Arabidopsis thaliana NUGWD1 (At5g11240)

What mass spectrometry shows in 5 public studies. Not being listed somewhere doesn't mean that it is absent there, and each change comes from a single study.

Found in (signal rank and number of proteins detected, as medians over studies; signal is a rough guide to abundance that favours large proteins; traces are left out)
• mature pollen: #1300 of 3700 (1 study)
• whole plant: #4800 of 10000 (1 study)
• seed: #4900 of 7800 (1 study)

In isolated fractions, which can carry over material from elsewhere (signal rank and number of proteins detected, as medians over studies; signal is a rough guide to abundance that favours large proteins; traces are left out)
• inflorescence, nuclei-enriched extract: #610 of 3200 (1 study)

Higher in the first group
• imbibed (48 h) vs after-ripened seeds, monosomal fraction, in seeds of Arabidopsis thaliana accession Col-0: 3.2× (n=3)

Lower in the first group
• Cvi-0 vs Col-0, imbibed seeds, monosomal fraction, in seeds of Arabidopsis thaliana accession Cvi-0 vs seeds of Arabidopsis thaliana accession Col-0: 2.4× (n=3)